# 3-ketoacyl-CoA thiolase 5, peroxisomal (KAT5) in Arabidopsis thaliana [Q570C8]

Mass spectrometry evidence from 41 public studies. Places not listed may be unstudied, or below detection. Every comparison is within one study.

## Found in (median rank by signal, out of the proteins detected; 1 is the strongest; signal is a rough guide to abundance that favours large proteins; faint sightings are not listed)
* rosette — no. 820 of 3800 (3 studies, 780 to 2200)
* leaf epidermis — no. 1000 of 3700 (1 study)
* seed — no. 1700 of 7800 (1 study)
* leaf epidermis (Arabidopsis thaliana with Fusarium graminearum) — no. 1300 of 3600 (1 study)
* leaf — no. 1100 of 2700 (12 studies, middle half 820 to 1400)
* root — no. 1600 of 4700 (2 studies, 720 to 2400)
* seedling — no. 1500 of 4200 (12 studies, middle half 710 to 1600)
* dry seed — no. 1500 of 2800 (1 study)
* seedling (Arabidopsis thaliana with Actinacidiphila cocklensis) — no. 1500 of 2400 (1 study)
* seedling (Arabidopsis thaliana with Actinacidiphila bryophytorum) — no. 1600 of 2400 (1 study)
* shoot — no. 2100 of 3700 (3 studies, 650 to 4400)
* whole plant — no. 2500 of 4600 (5 studies, 1800 to 3000)

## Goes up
* rosette leaves of Arabidopsis thaliana Col-0 plants | combined high light and chilling stress (72 h) vs control conditions, in Col-0 | 1.9× (n=3)
* leaves of 5-week-old Arabidopsis thaliana Col-0 plants | 8 h high light vs normal light | 1.7× (n=4)
* leaves of five-week-old Arabidopsis thaliana plants | 24 h high light vs control light, wild type | 1.7× (n=3)
* leaves of five-week-old Arabidopsis thaliana plants | 24 h high light vs control light, UPP amiRNA knockdown | 2× (n=3)
* seeds of Arabidopsis thaliana accession Cvi-0 vs seeds of Arabidopsis thaliana accession Col-0 | Cvi-0 vs Col-0, imbibed seeds, monosomal fraction | 2.1× (n=3)
* whole seedlings of Arabidopsis thaliana Col-0 grown 3 days in the dark | 12 h white light vs 0 h (etiolated) | 3.3× (n=3)
* whole seedlings of Arabidopsis thaliana Col-0 grown 3 days in the dark | 24 h white light vs 0 h (etiolated) | 6.6× (n=3)
* whole seedlings of Arabidopsis thaliana Col-0 grown 3 days in the dark | 48 h white light vs 0 h (etiolated) | 11× (n=3)
* whole seedlings of Arabidopsis thaliana Col-0 grown 3 days in the dark | 72 h white light vs 0 h (etiolated) | 14× (n=3)
* whole seedlings of Arabidopsis thaliana Col-0 grown 3 days in the dark | 96 h white light vs 0 h (etiolated) | 9.9× (n=3)
* 3-day-old Arabidopsis thaliana seedlings | bpg2-2 mutant vs wild type | 1.7× (n=3)
* 3-day-old Arabidopsis thaliana seedlings | heterozygous uS10c deletion vs wild type | 1.7× (n=3)
* 3-day-old Arabidopsis thaliana seedlings | bpg2 mutant with heterozygous uS10c deletion vs wild type | 2.5× (n=3)

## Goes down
* rosette leaves of hydroponically grown Arabidopsis thaliana Col-0 plants | iron deficiency vs control | 1.6× (n=4)
* rosette leaves of hydroponically grown Arabidopsis thaliana Col-0 plants | simultaneous copper and iron deficiency vs control | 1.8× (n=4)
* leaves of 28-day-old Arabidopsis thaliana plants | pNHP1 line vs wild type | 2× (n=3)
* leaves of 28-day-old Arabidopsis thaliana plants | pNHP2 line vs wild type | 2.1× (n=3)
* seeds of Arabidopsis thaliana accession Col-0 | imbibed (48 h) vs freshly harvested seeds, polysomal fraction | 3.8× (n=3)
* 15-day-old Arabidopsis thaliana Col-0 seedlings grown on MS agar with 1% sucrose | cycloheximide (24 h) vs no cycloheximide (24 h), wild type | 2× (n=5)
* Arabidopsis thaliana Col-0 plants | carbon starvation vs control with carbon | 1.7× (n=4)
* Arabidopsis thaliana plants | nitrogen starvation vs control with nitrogen, in atg5 knockout | 1.7× (n=4)
* Arabidopsis thaliana plants | nitrogen starvation vs control with nitrogen, in atg8 nine-gene mutant | 2× (n=4)